FTN_1449 – Penicillin-binding protein activator LpoB, Francisella tularensis

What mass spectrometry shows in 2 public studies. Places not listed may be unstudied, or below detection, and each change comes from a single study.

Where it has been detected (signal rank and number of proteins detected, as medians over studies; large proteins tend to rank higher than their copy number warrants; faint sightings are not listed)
* cultured cells: no. 270 of 1300 (1 study)

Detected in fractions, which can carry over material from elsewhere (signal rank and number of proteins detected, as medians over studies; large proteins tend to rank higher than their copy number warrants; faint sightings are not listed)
* cultured cells, membranes: no. 180 of 1100 (1 study)

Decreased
* lpxD1 null mutant vs wild type, both at 37 °C — membrane-enriched fraction of Francisella tularensis subsp. novicida U112 cultures — 2.7-fold (n=3)